# RLPH2 – Tyrosine-protein phosphatase RLPH2 in Arabidopsis thaliana

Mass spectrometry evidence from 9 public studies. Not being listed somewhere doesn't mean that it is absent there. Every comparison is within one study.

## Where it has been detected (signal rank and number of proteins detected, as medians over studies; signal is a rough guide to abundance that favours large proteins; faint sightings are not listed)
- seedling | rank 1800 of 6000 (4 studies, 1600 to 2900)
- whole plant | rank 4100 of 7300 (2 studies, 2500 to 5700)
- seed | rank 5200 of 7800 (1 study)

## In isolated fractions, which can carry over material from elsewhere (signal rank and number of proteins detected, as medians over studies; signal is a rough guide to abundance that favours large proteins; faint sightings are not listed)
- cell suspension culture, soluble fraction | rank 1800 of 6000 (1 study)

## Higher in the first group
- carbon starvation vs control with carbon, in atg8 nine-gene mutant [Arabidopsis thaliana plants]: 1.8x (n=4)